**Fastkd3 – FAST kinase domain-containing protein 3, mitochondrial, Mus musculus**

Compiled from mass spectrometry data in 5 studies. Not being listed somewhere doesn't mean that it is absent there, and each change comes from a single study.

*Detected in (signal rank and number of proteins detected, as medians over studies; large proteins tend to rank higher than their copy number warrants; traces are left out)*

- gastrocnemius muscle	#1700 of 3800 (2 studies, 1400 to 2100)

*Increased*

- Compound 27 Elovl1 inhibitor (7 days) vs vehicle [membrane fraction of bone marrow cells from INR leukemic mice co-cultured with bone marrow endothelial cells]: 1.6-fold (n=3)
- liver-specific Lonp1 knockout vs wild type [liver of mice]: quantified only in Lonp1 knockout (n=3)

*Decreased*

- FOXK1 overexpression vs empty vector, both activated with CD3/CD28 for 48 h [primary CD4+ T cells from mice transduced with a Foxk1 vector vs primary CD4+ T cells from mice transduced with an empty vector]: 1.8-fold (n=4)